NCU10066 (Coatomer subunit alpha), Neurospora crassa

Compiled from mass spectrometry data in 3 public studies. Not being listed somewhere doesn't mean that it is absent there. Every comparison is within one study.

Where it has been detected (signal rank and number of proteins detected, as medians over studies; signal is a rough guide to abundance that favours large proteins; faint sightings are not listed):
- mycelium; no. 63 of 3600 (1 study)
- conidia; no. 110 of 3600 (1 study)
- cultured cells; no. 250 of 3200 (2 studies, 140 to 370)